## cpn21 (Chloroplast chaperonin 21) in Vitis vinifera

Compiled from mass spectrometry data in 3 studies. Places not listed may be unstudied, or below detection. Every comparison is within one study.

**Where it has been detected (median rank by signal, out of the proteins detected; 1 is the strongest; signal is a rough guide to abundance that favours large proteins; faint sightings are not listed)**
- leaf; rank 85 of 2900 (1 study)
- leaf (Vitis vinifera with Grapevine red blotch virus); rank 87 of 3000 (1 study)
- young leaf (Vitis vinifera with Grapevine red blotch virus); rank 160 of 2400 (1 study)
- young leaf; rank 160 of 2400 (1 study)
- leaf petiole (Vitis vinifera with Grapevine red blotch virus); rank 230 of 4000 (1 study)
- leaf petiole; rank 260 of 3900 (1 study)
- berry mesocarp; rank 260 of 1400 (1 study)
- berry skin (Vitis vinifera with Vitis berlandieri with Vitis riparia); rank 590 of 1000 (1 study)
- berry skin (Vitis vinifera with Vitis labrusca); rank 530 of 820 (1 study)
- berry skin; rank 660 of 1000 (1 study)

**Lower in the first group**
- veraison vs pre-veraison, in berry mesocarp of Niagara Rosada grapevine: 27× (n=3)
- post-veraison vs pre-veraison, in berry mesocarp of Niagara Rosada grapevine: 17× (n=3)